# Calcium binding protein 39 (RHTO_01405) in Rhodotorula toruloides

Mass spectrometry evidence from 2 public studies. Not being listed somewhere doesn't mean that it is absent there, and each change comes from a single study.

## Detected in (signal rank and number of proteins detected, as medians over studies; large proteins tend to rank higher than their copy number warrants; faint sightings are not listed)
cultured cells; no. 1700 of 3100 (1 study)

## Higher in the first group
Rhodotorula toruloides CBS 14 cells grown in batch bioreactor cultures under nitrogen limitation | xylose vs glucose as sole carbon source | 1.7× (n=3)

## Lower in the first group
Rhodotorula toruloides cells grown on xylose in batch bioreactors | 120 h stationary phase vs 48 h exponential phase | 2× (n=3)
Rhodotorula toruloides cells grown on xylose in batch bioreactors | 168 h late stationary phase vs 48 h exponential phase | 1.7× (n=3)